**Ndufaf8 – NADH dehydrogenase [ubiquinone] 1 alpha subcomplex assembly factor 8 in Mus musculus**

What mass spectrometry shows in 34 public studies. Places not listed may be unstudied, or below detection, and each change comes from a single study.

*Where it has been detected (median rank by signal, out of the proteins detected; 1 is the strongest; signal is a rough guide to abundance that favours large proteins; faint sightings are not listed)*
heart left ventricle  rank 2400 of 4200 (1 study)
heart  rank 2600 of 4600 (8 studies, middle half 2100 to 3400)
left ventricle  rank 2700 of 4900 (2 studies, 2700 to 2800)
right ventricle  rank 2900 of 5000 (2 studies, 2700 to 3100)
muscle  rank 2400 of 3500 (1 study)
spinal cord stem cell cultures  rank 3900 of 7700 (1 study)
striatum  rank 3500 of 6100 (2 studies, 3200 to 3800)
brain  rank 3700 of 6900 (2 studies, 2200 to 5300)
colon epithelial cells  rank 3600 of 5800 (2 studies, 2900 to 4200)
intestinal epithelial cells  rank 4100 of 7300 (1 study)
left atrium  rank 3500 of 5500 (1 study)
BV-2 cells  rank 4400 of 8100 (1 study)
right atrium  rank 3600 of 5500 (1 study)
pluripotent stem cells  rank 4100 of 7000 (1 study)
liver  rank 4200 of 6800 (2 studies, 3800 to 4500)
cerebral cortex  rank 4400 of 6500 (2 studies, 4300 to 4500)
colon epithelium (Mus musculus with Citrobacter rodentium)  rank 4400 of 6300 (1 study)
subcutaneous adipose tissue  rank 5500 of 8700 (1 study)
visceral adipose tissue  rank 5600 of 8700 (1 study)

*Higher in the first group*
anti-IgM + anti-CD40 + IL-4 (40 h) vs naive, in B cells purified from lymph nodes of adult C57BL/6 mice: 2.2x (n=3)
4 weeks vs 1 week of age, in brain of C57BL/6J mice: 1.7x (n=9)
12 weeks high-fat diet vs chow diet, in wild type, in brown adipose tissue of mice: 4x (n=4)
CYLD-deficient vs wild-type, day 4 of reprogramming, in mouse embryonic fibroblasts and early iPSC colonies during reprogramming with Yamanaka factors: 1.7x (n=3)
Ssbp1 knockout vs control, in ultrapure mitochondria isolated from hearts of 17-week-old mice: 1.6x (n=5)
postnatal day 15 vs day 10, in oocytes isolated from mouse ovaries: 1.8x (n=6)

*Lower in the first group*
activated vs naive, in primary B cells from mouse lymph nodes: quantified only in Naive (n=3)
anti-IgM (40 h) vs naive, in B cells purified from lymph nodes of adult C57BL/6 mice: quantified only in naive (n=3)
anti-IgM + anti-CD40 (40 h) vs naive, in B cells purified from lymph nodes of adult C57BL/6 mice: quantified only in naive (n=3)
anti-IgM + IL-4 (40 h) vs naive, in B cells purified from lymph nodes of adult C57BL/6 mice: 1.9x (n=3)
Pkp2 conditional knockout vs control, in right ventricle of mice: 1.4x (n=5)
high-fat diet, L-NAME and chronic hypoxia vs standard chow diet, in right ventricle of adult mice: 1.6x (n=4)

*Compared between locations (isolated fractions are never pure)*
kidney vs liver, in Mus musculus mitochondria: 2.4x lower (n=5)
liver vs heart, in Mus musculus mitochondria: 10x higher (n=5)